Danio rerio rab11al (RAB11a, member RAS oncogene family,-like)

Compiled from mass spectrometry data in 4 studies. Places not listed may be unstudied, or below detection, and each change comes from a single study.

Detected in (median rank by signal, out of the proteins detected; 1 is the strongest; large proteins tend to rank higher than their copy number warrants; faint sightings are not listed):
- larva; no. 530 of 6000 (1 study)
- embryo; no. 410 of 1500 (1 study)
- gastrointestinal tract; no. 960 of 1700 (1 study)
- larval trunk; no. 2100 of 5700 (1 study)

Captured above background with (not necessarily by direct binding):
- BONCAT (DBCO-agarose click) pull-downs from whole zebrafish larvae | AHA-labeled (12 h, day) vs unlabeled control | quantified only in AHA day (n=3)